**Proteome of human glioblastoma tumor tissue from patients treated by resection only (rows 1–381 of 1143)**

Tumor tissue was taken at surgery from patients with newly diagnosed glioblastoma who received no sunitinib before resection. It was snap-frozen and cut into cryosections, and only sections judged to contain more than half tumor cells on H&E staining were lysed in urea buffer for whole-protein analysis. These tumors served as the comparison group in a study of the tyrosine kinase inhibitor sunitinib.

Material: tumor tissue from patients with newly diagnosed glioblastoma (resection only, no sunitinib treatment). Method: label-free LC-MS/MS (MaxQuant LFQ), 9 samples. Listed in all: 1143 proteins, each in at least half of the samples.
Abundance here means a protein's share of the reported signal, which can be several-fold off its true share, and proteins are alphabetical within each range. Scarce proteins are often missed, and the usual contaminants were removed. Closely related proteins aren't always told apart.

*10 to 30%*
symbol	name
ALB	Albumin
HBB	Hemoglobin subunit beta

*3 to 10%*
gene	name
ACTB/POTEKP	Actin, cytoplasmic 1
GFAP/KRT80	Glial fibrillary acidic protein
HBA1	Hemoglobin subunit alpha
HBD	Hemoglobin subunit delta
VIM/KRT86/KRT83/…	Vimentin

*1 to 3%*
gene	protein
GAPDH/GAPDHS	Glyceraldehyde-3-phosphate dehydrogenase
H4C1	Histone H4
TUBA1B/TUBA4B	Tubulin alpha-1B chain
TUBB2A	Tubulin beta-2A chain

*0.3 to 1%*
symbol	protein
ALDOA	Fructose-bisphosphate aldolase A
ALDOC/ALDOB	Fructose-bisphosphate aldolase C
APOA1	Apolipoprotein A-I
DPYSL2	Dihydropyrimidinase-related protein 2
EEF1A1/EEF1A1P5	Elongation factor 1-alpha 1
ENO1	Alpha-enolase
FGA	Fibrinogen alpha chain
FGB	Fibrinogen beta chain
FGG	Fibrinogen gamma chain
H2AX	Histone H2AX
H2BC13/H2BC14/H2BC15/…	Histone H2B type 1-L
H3C1/H3-4/H3-5	Histone H3.1
HSP90AB1/HSP90AB3P	Heat shock protein HSP 90-beta
HSPA8	Heat shock cognate 71 kDa protein
IGHG1	Immunoglobulin gamma-1 heavy chain
MBP	Myelin basic protein
PGK1/PGK2	Phosphoglycerate kinase 1
PKM/PKLR	Pyruvate kinase PKM
PLP1	Myelin proteolipid protein
PPIA	Peptidyl-prolyl cis-trans isomerase A
TF	Serotransferrin
TPI1	Triosephosphate isomerase
YWHAE	14-3-3 protein epsilon

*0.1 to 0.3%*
gene	name
A2M/PZP	Alpha-2-macroglobulin
ANXA1	Annexin A1
ANXA2/ANXA2P2	Annexin A2
ANXA5	Annexin A5
ATP5F1A	ATP synthase F(1) complex subunit alpha, mitochondrial
ATP5F1B	ATP synthase F(1) complex subunit beta, mitochondrial
C3/METTL18	Complement C3
CA1	Carbonic anhydrase 1
CFL1	Cofilin-1
CKB/CKM	Creatine kinase B-type
CLTC/CLTCL1	Clathrin heavy chain 1
CLU	Clusterin
CNP	2',3'-cyclic-nucleotide 3'-phosphodiesterase
CRYAB	Alpha-crystallin B chain
CSE1L	Exportin-2
DEFA3	Neutrophil defensin 3
DPYSL3/DPYS	Dihydropyrimidinase-related protein 3
DPYSL5	Dihydropyrimidinase-related protein 5
DYNC1H1	Cytoplasmic dynein 1 heavy chain 1
EEF2	Elongation factor 2
FLNA	Filamin-A
FN1	Fibronectin
GDI1	Rab GDP dissociation inhibitor alpha
GSN/DNAI7	Gelsolin
H1-2	Histone H1.2
HNRNPA2B1	Heterogeneous nuclear ribonucleoproteins A2/B1
HNRNPK	Heterogeneous nuclear ribonucleoprotein K
HP	Haptoglobin
HSP90AA1/HSP90AA2P/HSP90AA5P/…	Heat shock protein HSP 90-alpha
HSP90B1/HSP90B2P	Endoplasmin
HSPA5	Endoplasmic reticulum chaperone BiP
HSPD1	60 kDa heat shock protein, mitochondrial
IGHA1	Immunoglobulin heavy constant alpha 1
IGHG2	Immunoglobulin heavy constant gamma 2
IGKV1-5	Immunoglobulin kappa light chain
IGLC3/IGLC2/IGLC6/…	Immunoglobulin lambda constant 3
LDHB/LDHAL6A/LDHC	L-lactate dehydrogenase B chain
LGALS1	Galectin-1
MAP1B	Microtubule-associated protein 1B
MDH2	Malate dehydrogenase, mitochondrial
MSN	Moesin
MYH9/ACIN1/MYH8/…	Myosin-9
PEBP1	Phosphatidylethanolamine-binding protein 1
PLEC	Plectin
PRDX1	Peroxiredoxin-1
PRDX2	Peroxiredoxin-2
PRDX6	Peroxiredoxin-6
S100A6	Protein S100-A6
SERPINA1/SERPINA2	Alpha-1-antitrypsin
SLC25A5/SLC25A31	ADP/ATP translocase 2
SPTAN1	Spectrin alpha chain, non-erythrocytic 1
SPTBN1	Spectrin beta chain, non-erythrocytic 1
TMSB4X	Thymosin beta-4
TUBB4B	Tubulin beta-4B chain
YWHAB	14-3-3 protein beta/alpha
YWHAG	14-3-3 protein gamma
YWHAZ	14-3-3 protein zeta/delta

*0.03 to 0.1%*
symbol	description
AARS1	Alanine--tRNA ligase, cytoplasmic
ACO2	Aconitate hydratase, mitochondrial
ACTC1/ACTA1/ACTA2/…	Actin, alpha cardiac muscle 1
ACTN4/ACTN3	Alpha-actinin-4
AHCY	Adenosylhomocysteinase
AKR1B1/AKR1B15	Aldo-keto reductase family 1 member B1
ANXA6	Annexin A6
APOA2	Apolipoprotein A-II
APOA4	Apolipoprotein A-IV
APOD	Apolipoprotein D
APOE	Apolipoprotein E
AQP4	Aquaporin-4
ATP1A1/ATP4A	Sodium/potassium-transporting ATPase subunit alpha-1
ATP1A2	Sodium/potassium-transporting ATPase subunit alpha-2
BASP1	Brain acid soluble protein 1
BCAN	Brevican core protein
C4B	Complement C4-B
CA2	Carbonic anhydrase 2
CALR	Calreticulin
CAMK2A	Calcium/calmodulin-dependent protein kinase type II subunit alpha
CANX	Calnexin
CAP1	Adenylyl cyclase-associated protein 1
CAT	Catalase
CBR1	Carbonyl reductase [NADPH] 1
CCT3	T-complex protein 1 subunit gamma
CCT4	T-complex protein 1 subunit delta
CCT7	T-complex protein 1 subunit eta
CCT8	T-complex protein 1 subunit theta
CNDP2	Cytosolic non-specific dipeptidase
CP	Ceruloplasmin
CS	Citrate synthase, mitochondrial
CTSD	Cathepsin D
EIF4A1	Eukaryotic initiation factor 4A-I
ENO2/ENO3	Gamma-enolase
FABP5/FABP5P3	Fatty acid-binding protein 5
FABP7	Fatty acid-binding protein, brain
FHL1	Four and a half LIM domains protein 1
FSCN1	Fascin
FTH1	Ferritin heavy chain
GANAB	Neutral alpha-glucosidase AB
GC	Vitamin D-binding protein
GLUD1	Glutamate dehydrogenase 1, mitochondrial
GNAO1	Guanine nucleotide-binding protein G(o) subunit alpha
GNB1/GNB3	Guanine nucleotide-binding protein G(I)/G(S)/G(T) subunit beta-1
GOT2	Aspartate aminotransferase, mitochondrial
GPI/SIX5	Glucose-6-phosphate isomerase
GSTP1	Glutathione S-transferase P
H1-5	Histone H1.5
HADHA	Trifunctional enzyme subunit alpha, mitochondrial
HINT1	Adenosine 5'-monophosphoramidase HINT1
HK1/HKDC1	Hexokinase-1
HNRNPA1/HNRNPA1L2	Heterogeneous nuclear ribonucleoprotein A1
HNRNPC/HNRNPCL4/HNRNPCL1/…	Heterogeneous nuclear ribonucleoproteins C1/C2
HNRNPD	Heterogeneous nuclear ribonucleoprotein D0
HNRNPL	Heterogeneous nuclear ribonucleoprotein L
HNRNPM	Heterogeneous nuclear ribonucleoprotein M
HNRNPU	Heterogeneous nuclear ribonucleoprotein U
HPX	Hemopexin
HSPA1B/HSPA1A	Heat shock 70 kDa protein 1B
HSPA9	Stress-70 protein, mitochondrial
HSPB1	Heat shock protein beta-1
HSPE1	10 kDa heat shock protein, mitochondrial
IDH2	Isocitrate dehydrogenase [NADP], mitochondrial
IGHG3	Immunoglobulin heavy constant gamma 3
INA	Alpha-internexin
ITIH2	Inter-alpha-trypsin inhibitor heavy chain H2
LDHA	L-lactate dehydrogenase A chain
LMNA	Prelamin-A/C
LMNB1	Lamin-B1
MAOB	Amine oxidase [flavin-containing] B
MAP2	Microtubule-associated protein 2
MAP4	Microtubule-associated protein 4
MARCKS	Myristoylated alanine-rich C-kinase substrate
MDH1	Malate dehydrogenase, cytoplasmic
MIF	Macrophage migration inhibitory factor
MT1X	Metallothionein-1X
MYL12A/MYL12B	Myosin regulatory light chain 12A
MYL6	Myosin light polypeptide 6
NAMPT	Nicotinamide phosphoribosyltransferase
NCAM1	Neural cell adhesion molecule 1
NCAN	Neurocan core protein
NCL	Nucleolin
NEFL	Neurofilament light polypeptide
NEFM	Neurofilament medium polypeptide
NES	Nestin
NME2/NME2P1	Nucleoside diphosphate kinase B
NPEPPS/NPEPPSL1	Puromycin-sensitive aminopeptidase
NPM1	Nucleophosmin
ORM1	Alpha-1-acid glycoprotein 1
P4HB	Protein disulfide-isomerase
PARK7	Parkinson disease protein 7
PCBP1/PCBP4	Poly(rC)-binding protein 1
PDIA3	Protein disulfide-isomerase A3
PDIA4	Protein disulfide-isomerase A4
PFN1	Profilin-1
PGAM1/PGAM4	Phosphoglycerate mutase 1
PHB1	Prohibitin 1
PHGDH	D-3-phosphoglycerate dehydrogenase
PPIB	Peptidyl-prolyl cis-trans isomerase B
PPP2R1A/PPP2R1B	Serine/threonine-protein phosphatase 2A 65 kDa regulatory subunit A alpha isoform
PRDX3	Thioredoxin-dependent peroxide reductase, mitochondrial
PRKCA	Protein kinase C alpha type
PRKDC	DNA-dependent protein kinase catalytic subunit
PSAP	Prosaposin
PTMA	Prothymosin alpha
PYGB	Glycogen phosphorylase, brain form
QDPR	Dihydropteridine reductase
RAB1A/RAB1C/RAB15	Ras-related protein Rab-1A
RAB6A/RAB39A	Ras-related protein Rab-6A
RAB7A	Ras-related protein Rab-7a
RAC1/RAC3	Ras-related C3 botulinum toxin substrate 1
RACK1	Small ribosomal subunit protein RACK1
RAN	GTP-binding nuclear protein Ran
RBMX/RBMXL1/RBMXL2/…	RNA-binding motif protein, X chromosome
RHOA	Transforming protein RhoA
RNH1	Ribonuclease inhibitor
RPS18	Small ribosomal subunit protein uS13
RPS27A/UBA52/UBB/…	Ubiquitin-ribosomal protein eS31 fusion protein
SEPTIN11	Septin-11
SEPTIN2	Septin-2
SEPTIN7	Septin-7
SERPINA3	Alpha-1-antichymotrypsin
SLC25A3	Solute carrier family 25 member 3
SLC4A1	Band 3 anion transport protein
SOD1	Superoxide dismutase [Cu-Zn]
SOD2	Superoxide dismutase [Mn], mitochondrial
SRI	Sorcin
ST13/ST13P5/ST13P4	Hsc70-interacting protein
STMN1/STMN4/CROCC2	Stathmin
TAGLN2	Transgelin-2
TALDO1	Transaldolase
TKT	Transketolase
TLN1	Talin-1
TNC	Tenascin
TPM3	Tropomyosin alpha-3 chain
TUBA1A	Tubulin alpha-1A chain
TUBB/TUBB8B	Tubulin beta chain
TUBB2B	Tubulin beta-2B chain
TUBB3	Tubulin beta-3 chain
TUBB4A	Tubulin beta-4A chain
UBA1	Ubiquitin-like modifier-activating enzyme 1
UCHL1	Ubiquitin carboxyl-terminal hydrolase isozyme L1
VCP	Transitional endoplasmic reticulum ATPase
VDAC1	Non-selective voltage-gated ion channel VDAC1
VDAC2	Non-selective voltage-gated ion channel VDAC2
VTN	Vitronectin
WDR1	WD repeat-containing protein 1
YWHAH	14-3-3 protein eta
YWHAQ	14-3-3 protein theta

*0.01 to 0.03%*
gene name	name
ABAT	4-aminobutyrate aminotransferase, mitochondrial
ACTN1	Alpha-actinin-1
ACTR3	Actin-related protein 3
ALDH2	Aldehyde dehydrogenase, mitochondrial
ALDH6A1	Methylmalonate-semialdehyde/malonate-semialdehyde dehydrogenase [acylating], mitochondrial
ALDH9A1	4-trimethylaminobutyraldehyde dehydrogenase
AP2A1	AP-2 complex subunit alpha-1
AP2B1	AP-2 complex subunit beta
APOC3	Apolipoprotein C-III
APOH	Beta-2-glycoprotein 1
ARF1/ARF3	ADP-ribosylation factor 1
ARF4	ADP-ribosylation factor 4
ARHGDIA	Rho GDP-dissociation inhibitor 1
ATIC	Bifunctional purine biosynthesis protein ATIC
ATP1A3	Sodium/potassium-transporting ATPase subunit alpha-3
ATP2A2/ATP2A1	Sarcoplasmic/endoplasmic reticulum calcium ATPase 2
ATP5PD	ATP synthase peripheral stalk subunit d, mitochondrial
ATP5PO	ATP synthase peripheral stalk subunit OSCP, mitochondrial
ATP6V1A	V-type proton ATPase catalytic subunit A
ATP6V1B2	V-type proton ATPase subunit B, brain isoform
BLVRB	Flavin reductase (NADPH)
CAND1/CAND2	Cullin-associated NEDD8-dissociated protein 1
CAPZB	F-actin-capping protein subunit beta
CCT2	T-complex protein 1 subunit beta
CCT5	T-complex protein 1 subunit epsilon
CCT6A	T-complex protein 1 subunit zeta
CD44	CD44 antigen
CFH/CFHR3	Complement factor H
CHI3L1	Chitinase-3-like protein 1
CLIC1	Chloride intracellular channel protein 1
CNN3/CNN1	Calponin-3
COL6A3	Collagen alpha-3(VI) chain
CORO1A	Coronin-1A
COTL1	Coactosin-like protein
COX4I1	Cytochrome c oxidase subunit 4 isoform 1, mitochondrial
COX5B	Cytochrome c oxidase subunit 5B, mitochondrial
CRMP1	Dihydropyrimidinase-related protein 1
CSRP1	Cysteine and glycine-rich protein 1
CTSB	Cathepsin B
DARS1	Aspartate--tRNA ligase, cytoplasmic
DBI	Acyl-CoA-binding protein
DDAH1	N(G),N(G)-dimethylarginine dimethylaminohydrolase 1
DDX5	Probable ATP-dependent RNA helicase DDX5
DHX9	ATP-dependent RNA helicase A
DNM1	Dynamin-1
DSTN	Destrin
EEF1G	Elongation factor 1-gamma
EPB41L2	Band 4.1-like protein 2
FASN	Fatty acid synthase
FKBP1A	Peptidyl-prolyl cis-trans isomerase FKBP1A
FTL	Ferritin light chain
GDI2	Rab GDP dissociation inhibitor beta
GLO1	Lactoylglutathione lyase
GLUL	Glutamine synthetase
GNAI2/GNAT2/GNAT3/…	Guanine nucleotide-binding protein G(i) subunit alpha-2
GNB2/LZTS2	Guanine nucleotide-binding protein G(I)/G(S)/G(T) subunit beta-2
GSTM3	Glutathione S-transferase Mu 3
H1-0	Histone H1.0
H2AC14/H2AC12/H2AJ/…	Histone H2A type 1-J
H2BC21/H2BC3/H2BC17/…	Histone H2B type 2-E
HADHB	Trifunctional enzyme subunit beta, mitochondrial
HBG2	Hemoglobin subunit gamma-2
HNRNPA3	Heterogeneous nuclear ribonucleoprotein A3
HNRNPH1	Heterogeneous nuclear ribonucleoprotein H
HSPA4	Heat shock 70 kDa protein 4
HSPG2	Basement membrane-specific heparan sulfate proteoglycan core protein
IDH1	Isocitrate dehydrogenase [NADP] cytoplasmic
IGHM	Immunoglobulin heavy constant mu
IGKC	Immunoglobulin kappa constant
IQGAP1/IQGAP3	Ras GTPase-activating-like protein IQGAP1
KHSRP	Far upstream element-binding protein 2
KNG1	Kininogen-1
KPNB1	Importin subunit beta-1
LAP3	Cytosol aminopeptidase
LASP1	LIM and SH3 domain protein 1
LGALS3	Galectin-3
LMNB2	Lamin-B2
MAPK1	Mitogen-activated protein kinase 1
MATR3	Matrin-3
MT-CO2	Cytochrome c oxidase subunit 2
MT3	Metallothionein-3
MTHFD1	C-1-tetrahydrofolate synthase, cytoplasmic
MYH10	Myosin-10
NSF	Vesicle-fusing ATPase
NUTF2	Nuclear transport factor 2
PA2G4	Proliferation-associated protein 2G4
PDHB	Pyruvate dehydrogenase E1 component subunit beta, mitochondrial
PDIA6	Protein disulfide-isomerase A6
PEA15	Astrocytic phosphoprotein PEA-15
PFKP	ATP-dependent 6-phosphofructokinase, platelet type
PGD	6-phosphogluconate dehydrogenase, decarboxylating
PGM1	Phosphoglucomutase-1
PHB2	Prohibitin-2
PLG/PLGLB1/PLGLA	Plasminogen
PRDX5	Peroxiredoxin-5, mitochondrial
PRKCSH	Glucosidase 2 subunit beta
PSAT1	Phosphoserine aminotransferase
PTBP1	Polypyrimidine tract-binding protein 1
PTGES3	Prostaglandin E synthase 3
PTPRZ1	Receptor-type tyrosine-protein phosphatase zeta
RAB11B/RAB11A/RAB25	Ras-related protein Rab-11B
RPL11	Large ribosomal subunit protein uL5
RPLP0/RPLP0P6	Large ribosomal subunit protein uL10
RPLP2	Large ribosomal subunit protein P2
RPN1	Dolichyl-diphosphooligosaccharide--protein glycosyltransferase subunit 1
RPS11	Small ribosomal subunit protein uS17
RPS3	Small ribosomal subunit protein uS3
RPS3A	Small ribosomal subunit protein eS1
RPS8	Small ribosomal subunit protein eS8
RPS9	Small ribosomal subunit protein uS4
RPSA	Small ribosomal subunit protein uS2
RTN4	Reticulon-4
S100A11	Protein S100-A11
SCRN1	Secernin-1
SEPTIN8	Septin-8
SEPTIN9	Septin-9
SFPQ	Splicing factor, proline- and glutamine-rich
SRSF1	Serine/arginine-rich splicing factor 1
SRSF3	Serine/arginine-rich splicing factor 3
STIP1	Stress-induced-phosphoprotein 1
STXBP1	Syntaxin-binding protein 1
SUB1	Activated RNA polymerase II transcriptional coactivator p15
SYN1	Synapsin-1
SYNCRIP	Heterogeneous nuclear ribonucleoprotein Q
TBCB	Tubulin-folding cofactor B
TCP1	T-complex protein 1 subunit alpha
TPM4/CCDC57	Tropomyosin alpha-4 chain
TUBA4A	Tubulin alpha-4A chain
TUBB8	Tubulin beta-8 chain
TUFM	Elongation factor Tu, mitochondrial
TXN	Thioredoxin
UBE2N/UBE2NL	Ubiquitin-conjugating enzyme E2 N
UBE2V1	Ubiquitin-conjugating enzyme E2 variant 1
UQCRC1	Cytochrome b-c1 complex subunit 1, mitochondrial
UQCRC2	Cytochrome b-c1 complex subunit 2, mitochondrial
USP5	Ubiquitin carboxyl-terminal hydrolase 5
VCAN	Versican core protein
VCL	Vinculin
VDAC3	Non-selective voltage-gated ion channel VDAC3
XRCC5	X-ray repair cross-complementing protein 5
XRCC6	X-ray repair cross-complementing protein 6

Blood proteins such as albumin, hemoglobin chains, fibrinogen, transferrin and immunoglobulin rank near the top, which reflects blood in this highly vascular tumor rather than tumor-cell content. The astrocytic intermediate filament GFAP and vimentin are prominent, as expected for glioma. The myelin proteins PLP1 and MBP point to some infiltrated or adjacent white matter in the samples. Values are each protein's share of the summed intensity, not absolute amounts.